# Gallus gallus COG7, Conserved oligomeric Golgi complex subunit 7

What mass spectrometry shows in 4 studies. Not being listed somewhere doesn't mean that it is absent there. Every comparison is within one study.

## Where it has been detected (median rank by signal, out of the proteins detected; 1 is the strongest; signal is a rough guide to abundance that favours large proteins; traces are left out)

- DT40 cells; #2900 of 5100 (2 studies, 2400 to 3500)
- midbrain; #3200 of 5800 (1 study)
- liver; #3300 of 5300 (1 study)